## Mus musculus Atxn1l (Ataxin-1-like)

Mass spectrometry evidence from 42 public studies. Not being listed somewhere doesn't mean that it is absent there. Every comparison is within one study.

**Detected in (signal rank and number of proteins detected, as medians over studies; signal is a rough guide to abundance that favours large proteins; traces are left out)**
hepatoma cells | rank 3200 of 8600 (1 study)
embryonic fibroblasts | rank 3400 of 7700 (3 studies, 990 to 5400)
MutuDC cells | rank 3400 of 6400 (1 study)
bone marrow-derived macrophages | rank 3900 of 7800 (1 study)
naive CD4+ T cells | rank 3000 of 4500 (1 study)
peritoneal mast cells | rank 3100 of 4700 (1 study)
podocytes | rank 3900 of 7400 (1 study)
IMG microglial cells | rank 4100 of 8100 (1 study)
mast cells | rank 3700 of 6600 (1 study)
pancreatic epithelial cells | rank 3400 of 5400 (1 study)
glomerulus | rank 3800 of 6300 (3 studies, 3300 to 4900)
glomeruli | rank 4800 of 9700 (1 study)
microglia | rank 4000 of 6700 (4 studies, 3500 to 4400)
liver sinusoidal endothelial cells | rank 4200 of 6500 (1 study)
ovary | rank 4700 of 7900 (1 study)
cortex | rank 4400 of 6700 (1 study)
hippocampus | rank 4500 of 6800 (1 study)
liver | rank 4400 of 6500 (1 study)
lung | rank 5300 of 8200 (2 studies, 4200 to 6500)
colon epithelial cells | rank 5300 of 7700 (1 study)
cortical neurons | rank 5700 of 8600 (1 study)
kidney glomerulus | rank 5800 of 8800 (1 study)
kidney | rank 6000 of 8700 (2 studies, 4600 to 7300)
primary neurons | rank 6400 of 9200 (1 study)
brain | rank 7000 of 11000 (1 study)

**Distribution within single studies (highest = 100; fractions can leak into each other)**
microglia 100, cultured microglia 13, BV-2 cells 6

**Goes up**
bleomycin (21 days) vs PBS, in wild type, in lung of adult C57BL/6J mice: 1.3x (n=3)
zygotene vs leptotene spermatocytes, in sorted male germ cells from mouse testis: 2x (n=3)

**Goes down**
Compound 27 Elovl1 inhibitor (7 days) vs vehicle, in membrane fraction of bone marrow cells from INR leukemic mice co-cultured with bone marrow endothelial cells: 1.5x (n=3)
CD3/CD28 stimulation for 48 h vs not stimulated, Foxk1 knockout, in CD8+ T cells from wild-type mice: 2.4x (n=4)
NMDA-induced chemical LTD vs untreated, in primary cortical neurons cultured from E16.5 C57BL/6 mouse embryos: 1.6x (n=4)
24 h 2D culture of primary hepatocytes vs whole liver, in primary hepatocytes isolated from liver of adult male C57BL/6NTac mice and 2D-cultured vs liver of adult male C57BL/6NTac mice: quantified only in Liver (n=8)

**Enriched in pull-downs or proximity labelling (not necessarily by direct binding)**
BirA*-LSD1 pull-down vs BirA*-NLS, retinoic acid for 66 h, in streptavidin pull-downs from mouse embryonic stem cells stably expressing BirA* fusion proteins: 4x (n=4)

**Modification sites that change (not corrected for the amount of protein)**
S206 phosphorylation (P0C7T6): HBSS starvation (1 h) vs fed DMEM, in ULK1-re-expressing cells, in ULK1/ULK2 double knockout mouse embryonic fibroblasts: 1.7x higher (n=5)
S251 phosphorylation (P0C7T6): HBSS starvation (1 h) vs fed DMEM, in ULK1-re-expressing cells, in ULK1/ULK2 double knockout mouse embryonic fibroblasts: 2x higher (n=5)
S282 phosphorylation (P0C7T6): insulin (100 nM, 10 min) vs no insulin, in dexamethasone-treated cells, in mouse 3T3-L1 adipocytes differentiated in culture: quantified only in dex insulin (n=4)
S282 phosphorylation (P0C7T6): insulin (100 nM, 10 min) vs no insulin, in MPQ-treated cells, in mouse 3T3-L1 adipocytes differentiated in culture: quantified only in MPQ insulin (n=4)
S282 phosphorylation (P0C7T6): chronic insulin vs untreated, both insulin-stimulated, in mouse 3T3-L1 adipocytes differentiated in culture: 7.2x lower (n=4)
S282 phosphorylation (P0C7T6): antimycin A vs untreated, both insulin-stimulated, in mouse 3T3-L1 adipocytes differentiated in culture: 1.7x lower (n=4)
S282 phosphorylation (P0C7T6): HBSS starvation (1 h) vs fed DMEM, in ULK1-re-expressing cells, in ULK1/ULK2 double knockout mouse embryonic fibroblasts: 8.3x lower (n=5)
S282 phosphorylation (P0C7T6): pilocarpine-induced status epilepticus vs mock treatment, both 4 h after, diazepam given to both, in hippocampus of adult male C57BL/6N mice: 1.4x higher (n=4)
S282 phosphorylation (P0C7T6): Fgfr2 lacking exon 18 vs full-length Fgfr2, in mouse NMuMG mammary epithelial cells stably expressing the indicated construct: quantified only in Fgfr2-dE18 (n=4)
S359 phosphorylation (P0C7T6): Ybx1 shRNA knockdown vs non-targeting shRNA, in mouse Ba/F3 pro-B cells expressing JAK2 V617F: 1.7x lower (n=4)
S359 phosphorylation (P0C7T6): HBSS starvation (1 h) vs fed DMEM, in ULK1-re-expressing cells, in ULK1/ULK2 double knockout mouse embryonic fibroblasts: 1.7x higher (n=5)
T328 phosphorylation (P0C7T6): JAK2 V617F vs wild-type JAK2, both untreated, in mouse Ba/F3 pro-B cells expressing JAK2: quantified only in WT untreated (n=4)
T328 phosphorylation (P0C7T6): ruxolitinib and EPO vs EPO alone, wild-type JAK2, in mouse Ba/F3 pro-B cells expressing JAK2: 1.6x higher (n=4)
T328 phosphorylation (P0C7T6): HBSS starvation (1 h) vs fed DMEM, in ULK1-re-expressing cells, in ULK1/ULK2 double knockout mouse embryonic fibroblasts: 1.7x higher (n=5)
T328 phosphorylation (P0C7T6): 32 °C vs 37 °C, both in 350 mOsm/l medium, in quiescent primary lung fibroblasts from mice, grown to confluence in culture: 1.7x higher (n=2)